Title: Felis catus Clusterin (CLU) [M3WKP2]

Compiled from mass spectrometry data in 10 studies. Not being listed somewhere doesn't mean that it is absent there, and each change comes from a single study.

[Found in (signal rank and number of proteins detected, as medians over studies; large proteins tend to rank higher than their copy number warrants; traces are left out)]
  blood serum; no. 11 of 860 (2 studies, 8 to 14)
  oocytes; no. 64 of 3200 (1 study)
  renal medulla; no. 73 of 2400 (1 study)
  urine; no. 30 of 200 (1 study)
  renal cortex; no. 130 of 2600 (1 study)
  connective tissue; no. 190 of 1800 (1 study)
  heart; no. 240 of 530 (1 study)
  adipose tissue; no. 210 of 350 (1 study)
  brain; no. 550 of 1300 (1 study)
  skeletal muscle; no. 1400 of 2100 (1 study)

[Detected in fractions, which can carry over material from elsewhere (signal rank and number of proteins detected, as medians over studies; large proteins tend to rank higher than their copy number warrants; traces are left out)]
  blood plasma, extracellular vesicles; no. 33 of 120 (1 study)
  kidney, amyloid fibril extract; no. 74 of 390 (1 study)